**Glycine max LOC100782598 (Eukaryotic translation initiation factor 3 subunit A)**

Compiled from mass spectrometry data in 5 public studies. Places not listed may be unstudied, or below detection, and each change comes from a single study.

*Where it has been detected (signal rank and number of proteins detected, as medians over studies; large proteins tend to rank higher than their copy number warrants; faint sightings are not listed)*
leaf  #1300 of 7200 (1 study)
root  #1300 of 5500 (1 study)
radicle  #1400 of 3100 (1 study)
alternative protein food  #1700 of 4300 (1 study)
seed  #2000 of 3500 (1 study)